## Probable inactive peptidyl-prolyl cis-trans isomerase-like 6 (PPIL6), Homo sapiens [Q8IXY8]

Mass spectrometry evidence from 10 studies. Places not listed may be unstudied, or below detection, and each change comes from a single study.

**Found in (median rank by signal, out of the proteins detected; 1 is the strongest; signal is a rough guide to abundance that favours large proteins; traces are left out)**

  sperm	#1400 of 4000 (7 studies, 1100 to 2200)
  stem cell-derived cardiomyocyte aggregates	#2500 of 4000 (1 study)
  bronchoalveolar lavage fluid	#3100 of 4600 (1 study)

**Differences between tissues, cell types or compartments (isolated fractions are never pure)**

  FOXJ1-positive vs FOXJ1-negative epithelium, in laser-microdissected epithelial cells from human fallopian tube lesions and high-grade serous carcinoma: 2.1× higher (n=25)